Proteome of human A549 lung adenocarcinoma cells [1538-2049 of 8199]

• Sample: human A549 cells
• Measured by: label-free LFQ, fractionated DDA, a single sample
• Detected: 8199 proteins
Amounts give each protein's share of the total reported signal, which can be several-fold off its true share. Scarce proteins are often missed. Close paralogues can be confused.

| Rank | Gene | Share (ppm) |
| --- | --- | --- |
| 1538 | SYAP1 | 93 |
| 1539 | NUP54 | 93 |
| 1540 | NUCKS1 | 93 |
| 1541 | POP1 | 92 |
| 1542 | SMU1 | 92 |
| 1543 | GORASP2 | 92 |
| 1544 | NOC2L | 92 |
| 1545 | PMPCB | 92 |
| 1546 | CYCS | 92 |
| 1547 | PTK2 | 92 |
| 1548 | GGT1/GGT3P/GGT2P | 92 |
| 1549 | CDV3 | 92 |
| 1550 | MCU | 92 |
| 1551 | SYNE1 | 92 |
| 1552 | NENF | 92 |
| 1553 | ARHGAP18 | 92 |
| 1554 | PAWR | 92 |
| 1555 | TRIP6 | 91 |
| 1556 | TOMM22 | 91 |
| 1557 | IK | 91 |
| 1558 | PAPSS1 | 91 |
| 1559 | KIF4A | 91 |
| 1560 | TRMT112 | 91 |
| 1561 | NCEH1 | 91 |
| 1562 | FAM114A1 | 91 |
| 1563 | TMX3 | 91 |
| 1564 | ZC3H15 | 91 |
| 1565 | PDCD6 | 91 |
| 1566 | ARFGAP1 | 91 |
| 1567 | MRPS27 | 91 |
| 1568 | NEDD8-MDP1 | 91 |
| 1569 | CTSA | 90 |
| 1570 | NDUFA8 | 90 |
| 1571 | P4HA1 | 90 |
| 1572 | NDUFA13 | 90 |
| 1573 | PIN4 | 90 |
| 1574 | EMC1 | 90 |
| 1575 | GNB1 | 90 |
| 1576 | TRIM47 | 90 |
| 1577 | ACAD9 | 90 |
| 1578 | NUP85 | 89 |
| 1579 | IMMT | 89 |
| 1580 | PPP6R2 | 89 |
| 1581 | TRAM1 | 89 |
| 1582 | MRPL38 | 89 |
| 1583 | NCLN | 89 |
| 1584 | RAB3GAP2 | 89 |
| 1585 | RAB18 | 89 |
| 1586 | STT3B | 89 |
| 1587 | PARP4 | 89 |
| 1588 | AGK | 89 |
| 1589 | SEC61B | 89 |
| 1590 | TFAM | 88 |
| 1591 | SHMT1 | 88 |
| 1592 | PITPNA | 88 |
| 1593 | PPIL1 | 88 |
| 1594 | RNPS1 | 88 |
| 1595 | EEF1E1 | 88 |
| 1596 | MOGS | 88 |
| 1597 | CD2AP | 88 |
| 1598 | PFDN1 | 88 |
| 1599 | ITGB6 | 88 |
| 1600 | NTPCR | 88 |
| 1601 | UBQLN4 | 87 |
| 1602 | LIMCH1 | 87 |
| 1603 | WASHC2A | 87 |
| 1604 | RPS10 | 87 |
| 1605 | TBL3 | 87 |
| 1606 | RAB35 | 87 |
| 1607 | SPTLC1 | 87 |
| 1608 | WNK1 | 87 |
| 1609 | RAB3GAP1 | 87 |
| 1610 | KIFC3 | 87 |
| 1611 | TBL2 | 87 |
| 1612 | NAE1 | 87 |
| 1613 | TOR1AIP2 | 87 |
| 1614 | B4DL07 | 87 |
| 1615 | POLD1 | 87 |
| 1616 | MDN1 | 87 |
| 1617 | MOV10 | 86 |
| 1618 | CPSF1 | 86 |
| 1619 | RPL37A | 86 |
| 1620 | USP39 | 86 |
| 1621 | YKT6 | 86 |
| 1622 | DIDO1 | 86 |
| 1623 | WBP11 | 86 |
| 1624 | SRPRB | 86 |
| 1625 | PSMF1 | 86 |
| 1626 | TXLNA | 86 |
| 1627 | AK1 | 86 |
| 1628 | TM9SF2 | 85 |
| 1629 | EDF1 | 85 |
| 1630 | PXN | 85 |
| 1631 | PDCD10 | 85 |
| 1632 | FAM98B | 85 |
| 1633 | NPTN | 85 |
| 1634 | PLRG1 | 85 |
| 1635 | SBDS | 85 |
| 1636 | NSDHL | 85 |
| 1637 | BAZ1A | 85 |
| 1638 | BTF3L4 | 85 |
| 1639 | NIT1 | 85 |
| 1640 | LIG3 | 85 |
| 1641 | ADAM10 | 85 |
| 1642 | SNRPF | 85 |
| 1643 | TIMM44 | 85 |
| 1644 | ATP6V1C1 | 84 |
| 1645 | COPZ1 | 84 |
| 1646 | COA3 | 84 |
| 1647 | NUP43 | 84 |
| 1648 | UFD1 | 84 |
| 1649 | NHERF2 | 84 |
| 1650 | MTHFD2 | 84 |
| 1651 | PRPF31 | 84 |
| 1652 | LAMP1 | 84 |
| 1653 | DDX56 | 84 |
| 1654 | BCCIP | 84 |
| 1655 | PHPT1 | 84 |
| 1656 | HECTD1 | 84 |
| 1657 | ASCC3 | 83 |
| 1658 | MYO6 | 83 |
| 1659 | ACOT13 | 83 |
| 1660 | RTN3 | 83 |
| 1661 | NT5E | 83 |
| 1662 | HSPBP1 | 83 |
| 1663 | FKBP2 | 83 |
| 1664 | NIFK | 83 |
| 1665 | AKAP9 | 83 |
| 1666 | IGBP1 | 82 |
| 1667 | DNAJC13 | 82 |
| 1668 | SEC63 | 82 |
| 1669 | VAPB | 82 |
| 1670 | PSMB6 | 82 |
| 1671 | CPSF3 | 82 |
| 1672 | HCCS | 82 |
| 1673 | GIPC1 | 82 |
| 1674 | DHX29 | 82 |
| 1675 | GLB1 | 82 |
| 1676 | DNAJC8 | 82 |
| 1677 | DNAAF5 | 82 |
| 1678 | ADI1 | 82 |
| 1679 | USP15 | 82 |
| 1680 | DYNLRB1 | 82 |
| 1681 | UQCRQ | 81 |
| 1682 | PLA2G4A | 81 |
| 1683 | CHP1 | 81 |
| 1684 | GIGYF2 | 81 |
| 1685 | CDK12 | 81 |
| 1686 | MUC5B | 81 |
| 1687 | GRPEL1 | 81 |
| 1688 | MMS19 | 81 |
| 1689 | ARF5 | 81 |
| 1690 | OSBP | 81 |
| 1691 | CUL3 | 81 |
| 1692 | RPA1 | 81 |
| 1693 | ITGA6 | 81 |
| 1694 | MRPS7 | 81 |
| 1695 | SDF4 | 81 |
| 1696 | ATP5PF | 80 |
| 1697 | PTRHD1 | 80 |
| 1698 | ARPC1B | 80 |
| 1699 | FERMT2 | 80 |
| 1700 | HINT2 | 80 |
| 1701 | CBX1 | 80 |
| 1702 | MIA3 | 80 |
| 1703 | TRA2A | 80 |
| 1704 | PUM1 | 80 |
| 1705 | SUMO1 | 80 |
| 1706 | PHF5A | 80 |
| 1707 | GOLGA3 | 80 |
| 1708 | RIF1 | 80 |
| 1709 | POLDIP2 | 80 |
| 1710 | TSNAX | 80 |
| 1711 | PBK | 79 |
| 1712 | EBP | 79 |
| 1713 | BMS1 | 79 |
| 1714 | RSU1 | 79 |
| 1715 | LSM14A | 79 |
| 1716 | MEMO1 | 79 |
| 1717 | TACC2 | 79 |
| 1718 | ALDH4A1 | 79 |
| 1719 | STRN | 79 |
| 1720 | RAD21 | 79 |
| 1721 | PPP1R7 | 79 |
| 1722 | DHFR | 79 |
| 1723 | PLPBP | 78 |
| 1724 | CNTN1 | 78 |
| 1725 | RAB13 | 78 |
| 1726 | SUMF2 | 78 |
| 1727 | HEL-213 | 78 |
| 1728 | TTLL12 | 78 |
| 1729 | ANKFY1 | 78 |
| 1730 | PRPF3 | 78 |
| 1731 | HEXA | 78 |
| 1732 | SNW1 | 78 |
| 1733 | KIF2A | 78 |
| 1734 | BCAM | 78 |
| 1735 | SAP18 | 78 |
| 1736 | RRAS2 | 78 |
| 1737 | DAP3 | 78 |
| 1738 | NEK9 | 78 |
| 1739 | EXOC4 | 77 |
| 1740 | NDUFA5 | 77 |
| 1741 | CDC42BPA | 77 |
| 1742 | UROD | 77 |
| 1743 | NOC3L | 77 |
| 1744 | HMGN1 | 77 |
| 1745 | DFFA | 77 |
| 1746 | PTPN12 | 77 |
| 1747 | MBOAT7 | 77 |
| 1748 | SH3GL1 | 77 |
| 1749 | PTGES2 | 77 |
| 1750 | UMOD | 77 |
| 1751 | WDR77 | 76 |
| 1752 | NOP14 | 76 |
| 1753 | CAPN2 | 76 |
| 1754 | MRPS9 | 76 |
| 1755 | ALDH3B1 | 76 |
| 1756 | DOCK5 | 76 |
| 1757 | EHD4 | 76 |
| 1758 | CDK11A | 76 |
| 1759 | SMAD3 | 76 |
| 1760 | PTPN1 | 76 |
| 1761 | ATP1B3 | 76 |
| 1762 | CTSZ | 76 |
| 1763 | RBM10 | 75 |
| 1764 | DNPEP | 75 |
| 1765 | POFUT1 | 75 |
| 1766 | FN1 | 75 |
| 1767 | CCDC124 | 75 |
| 1768 | MRPS23 | 75 |
| 1769 | MCMBP | 75 |
| 1770 | CPSF2 | 75 |
| 1771 | HLA-A | 75 |
| 1772 | PICALM | 75 |
| 1773 | MEX3D | 75 |
| 1774 | MOB1A | 75 |
| 1775 | ABCC2 | 75 |
| 1776 | HIBCH | 75 |
| 1777 | MAP2K2 | 75 |
| 1778 | HEBP1 | 75 |
| 1779 | WDR36 | 75 |
| 1780 | RUFY1 | 74 |
| 1781 | SULT1A3/SULT1A4 | 74 |
| 1782 | SERPINB9 | 74 |
| 1783 | PUS7 | 74 |
| 1784 | PDCL3 | 74 |
| 1785 | MTOR | 74 |
| 1786 | DNAJA3 | 74 |
| 1787 | PRKAA1 | 74 |
| 1788 | H3BN98 | 74 |
| 1789 | HADH | 74 |
| 1790 | SLC25A11 | 74 |
| 1791 | ACTL6A | 74 |
| 1792 | PARD3 | 74 |
| 1793 | BRD4 | 73 |
| 1794 | SMARCC1 | 73 |
| 1795 | MTCL1 | 73 |
| 1796 | RFC2 | 73 |
| 1797 | TMEM33 | 73 |
| 1798 | SPECC1 | 73 |
| 1799 | CSTF2 | 73 |
| 1800 | SYNM | 73 |
| 1801 | TMED4 | 73 |
| 1802 | RNF40 | 73 |
| 1803 | RBM27 | 73 |
| 1804 | SEC23B | 72 |
| 1805 | SPCS2 | 72 |
| 1806 | PTBP3 | 72 |
| 1807 | SYMPK | 72 |
| 1808 | CAP2 | 72 |
| 1809 | UBR5 | 72 |
| 1810 | CSNK2A2 | 72 |
| 1811 | FHL2 | 72 |
| 1812 | FKBP5 | 72 |
| 1813 | ITGB5 | 72 |
| 1814 | MRPL39 | 72 |
| 1815 | THUMPD1 | 72 |
| 1816 | PTPN23 | 72 |
| 1817 | CTNNBL1 | 72 |
| 1818 | TARDBP | 72 |
| 1819 | XPNPEP1 | 72 |
| 1820 | DOCK7 | 72 |
| 1821 | LRPAP1 | 72 |
| 1822 | AGFG1 | 72 |
| 1823 | EPHA2 | 72 |
| 1824 | MTHFS | 71 |
| 1825 | DPP9 | 71 |
| 1826 | RFC5 | 71 |
| 1827 | CAB39 | 71 |
| 1828 | CTBP2 | 71 |
| 1829 | KDM1A | 71 |
| 1830 | SRXN1 | 71 |
| 1831 | BIRC6 | 71 |
| 1832 | EPS8 | 71 |
| 1833 | TMED5 | 71 |
| 1834 | PPP2R5D | 71 |
| 1835 | RPA2 | 71 |
| 1836 | CLASP1 | 71 |
| 1837 | PPAT | 71 |
| 1838 | GGH | 71 |
| 1839 | GPS1 | 71 |
| 1840 | HDAC2 | 71 |
| 1841 | GAPVD1 | 71 |
| 1842 | UCHL3 | 71 |
| 1843 | CEMIP2 | 71 |
| 1844 | RFC4 | 71 |
| 1845 | SIN3A | 70 |
| 1846 | WDR82 | 70 |
| 1847 | STIM1 | 70 |
| 1848 | TIPRL | 70 |
| 1849 | SNX3 | 70 |
| 1850 | MRPL45 | 70 |
| 1851 | P4HA2 | 70 |
| 1852 | BAIAP2L1 | 70 |
| 1853 | ARHGAP35 | 70 |
| 1854 | FTO | 70 |
| 1855 | DKFZp686P17171 | 70 |
| 1856 | ERC1 | 70 |
| 1857 | RNF20 | 70 |
| 1858 | CELF1 | 70 |
| 1859 | CIAO1 | 70 |
| 1860 | NKRF | 70 |
| 1861 | NDUFV2 | 70 |
| 1862 | TRIP12 | 70 |
| 1863 | MRPS34 | 69 |
| 1864 | SLC4A1AP | 69 |
| 1865 | THOC3 | 69 |
| 1866 | CAMK2D | 69 |
| 1867 | PWP1 | 69 |
| 1868 | ENSA | 69 |
| 1869 | IDH3G | 69 |
| 1870 | TRIP13 | 69 |
| 1871 | RAP1GDS1 | 69 |
| 1872 | HLTF | 69 |
| 1873 | ATP6V1E1 | 69 |
| 1874 | PTGDS | 68 |
| 1875 | DDX47 | 68 |
| 1876 | HAT1 | 68 |
| 1877 | DDX39A | 68 |
| 1878 | ACADM | 68 |
| 1879 | PBDC1 | 68 |
| 1880 | UTP15 | 68 |
| 1881 | CAVIN2 | 68 |
| 1882 | LAMA5 | 68 |
| 1883 | WASHC5 | 68 |
| 1884 | NOSIP | 68 |
| 1885 | RALA | 68 |
| 1886 | MPHOSPH10 | 68 |
| 1887 | SURF4 | 68 |
| 1888 | TRRAP | 68 |
| 1889 | BYSL | 68 |
| 1890 | PTPRJ | 68 |
| 1891 | SRSF11 | 67 |
| 1892 | CCDC86 | 67 |
| 1893 | NIPSNAP2 | 67 |
| 1894 | CSK | 67 |
| 1895 | CEP170 | 67 |
| 1896 | DNTTIP2 | 67 |
| 1897 | GNS | 67 |
| 1898 | UBLCP1 | 67 |
| 1899 | ACSL4 | 67 |
| 1900 | LAS1L | 67 |
| 1901 | PMVK | 67 |
| 1902 | ABI1 | 67 |
| 1903 | SMARCE1 | 67 |
| 1904 | DNAJC2 | 67 |
| 1905 | SRSF5 | 67 |
| 1906 | WDR5 | 66 |
| 1907 | LIN7C | 66 |
| 1908 | PGM2 | 66 |
| 1909 | PPFIBP1 | 66 |
| 1910 | AQR | 66 |
| 1911 | CTSC | 66 |
| 1912 | FAM83H | 66 |
| 1913 | NDUFA12 | 66 |
| 1914 | NDRG1 | 66 |
| 1915 | GPHN | 66 |
| 1916 | SVIL | 66 |
| 1917 | UCHL5 | 66 |
| 1918 | NAA25 | 66 |
| 1919 | GRIPAP1 | 66 |
| 1920 | MTX2 | 66 |
| 1921 | EXOSC7 | 66 |
| 1922 | MYEF2 | 66 |
| 1923 | PRKRA | 66 |
| 1924 | ARPP19 | 66 |
| 1925 | STAM | 66 |
| 1926 | PECI | 66 |
| 1927 | XRCC1 | 66 |
| 1928 | HBS1L | 66 |
| 1929 | TEX10 | 66 |
| 1930 | AASDHPPT | 66 |
| 1931 | EXOC7 | 65 |
| 1932 | GNE | 65 |
| 1933 | MLPH | 65 |
| 1934 | OCIAD2 | 65 |
| 1935 | SEPTIN8 | 65 |
| 1936 | S100A3 | 65 |
| 1937 | GOPC | 65 |
| 1938 | MTX1 | 65 |
| 1939 | WDR3 | 65 |
| 1940 | OGA | 65 |
| 1941 | NUDCD2 | 65 |
| 1942 | LYPLA1 | 65 |
| 1943 | PYCR3 | 65 |
| 1944 | DTD1 | 65 |
| 1945 | BOD1L1 | 65 |
| 1946 | MAN2C1 | 65 |
| 1947 | RIC8A | 65 |
| 1948 | MRPS5 | 64 |
| 1949 | PRPSAP2 | 64 |
| 1950 | LUZP1 | 64 |
| 1951 | CUL2 | 64 |
| 1952 | EPS15L1 | 64 |
| 1953 | ANKHD1 | 64 |
| 1954 | LAMP2 | 64 |
| 1955 | TM9SF4 | 64 |
| 1956 | GFUS | 64 |
| 1957 | TPP1 | 64 |
| 1958 | ZC3H18 | 64 |
| 1959 | GNA13 | 64 |
| 1960 | IMPA1 | 64 |
| 1961 | COPG2 | 64 |
| 1962 | TRNT1 | 64 |
| 1963 | FAM98A | 64 |
| 1964 | LUC7L3 | 64 |
| 1965 | HKDC1 | 64 |
| 1966 | SEPTIN10 | 63 |
| 1967 | RAVER1 | 63 |
| 1968 | GGCT | 63 |
| 1969 | TRMT1L | 63 |
| 1970 | GTF3C5 | 63 |
| 1971 | FXR2 | 63 |
| 1972 | EHBP1 | 63 |
| 1973 | COX7C | 63 |
| 1974 | THOC1 | 63 |
| 1975 | FANCI | 63 |
| 1976 | NOL6 | 63 |
| 1977 | QNG1 | 63 |
| 1978 | STX8 | 63 |
| 1979 | RBM47 | 63 |
| 1980 | MYCBP | 63 |
| 1981 | SSR1 | 63 |
| 1982 | DHX57 | 63 |
| 1983 | SELENBP1 | 63 |
| 1984 | ARID1A | 63 |
| 1985 | CSTF2T | 63 |
| 1986 | CSNK1A1/CSNK1A1L | 63 |
| 1987 | ACADSB | 62 |
| 1988 | STXBP2 | 62 |
| 1989 | ADD2 | 62 |
| 1990 | ERCC6L | 62 |
| 1991 | B2M | 62 |
| 1992 | BICC1 | 62 |
| 1993 | STXBP3 | 62 |
| 1994 | PYCARD | 62 |
| 1995 | AK4 | 62 |
| 1996 | POLR1G | 62 |
| 1997 | MGST3 | 62 |
| 1998 | LCLAT1 | 62 |
| 1999 | SAMHD1 | 62 |
| 2000 | PYM1 | 62 |
| 2001 | DDB2 | 62 |
| 2002 | CSTF3 | 62 |
| 2003 | DAZAP1/MEF2D fusion | 62 |
| 2004 | CPPED1 | 62 |
| 2005 | NUP50 | 61 |
| 2006 | EIF4G3 | 61 |
| 2007 | CPSF7 | 61 |
| 2008 | NUMB | 61 |
| 2009 | GTF2F2 | 61 |
| 2010 | SH3GLB2 | 61 |
| 2011 | AKR7A2 | 61 |
| 2012 | RANBP3 | 61 |
| 2013 | TAGLN | 61 |
| 2014 | PSME4 | 61 |
| 2015 | CBR3 | 61 |
| 2016 | BPNT1 | 60 |
| 2017 | TOMM34 | 60 |
| 2018 | GSDME | 60 |
| 2019 | CHLSN | 60 |
| 2020 | UBA3 | 60 |
| 2021 | NR3C1 | 60 |
| 2022 | UFL1 | 60 |
| 2023 | KIF11 | 60 |
| 2024 | LEMD2 | 60 |
| 2025 | GRAMD1A | 60 |
| 2026 | LNPEP | 60 |
| 2027 | LSM2 | 60 |
| 2028 | HMOX2 | 60 |
| 2029 | NDUFB9 | 60 |
| 2030 | QDPR | 60 |
| 2031 | HEL-S-273 | 60 |
| 2032 | GOLGA2 | 60 |
| 2033 | ANP32E | 60 |
| 2034 | PKP3 | 60 |
| 2035 | NUP188 | 60 |
| 2036 | RAB21 | 60 |
| 2037 | SKIC3 | 59 |
| 2038 | CUX1 | 59 |
| 2039 | USP24 | 59 |
| 2040 | ISYNA1 | 59 |
| 2041 | ATP13A1 | 59 |
| 2042 | SPCS1 | 59 |
| 2043 | RPF2 | 59 |
| 2044 | KIAA1033 | 59 |
| 2045 | KDM3B | 59 |
| 2046 | NUP35 | 59 |
| 2047 | ATRX | 59 |
| 2048 | MYDGF | 59 |
| 2049 | MBNL1 | 59 |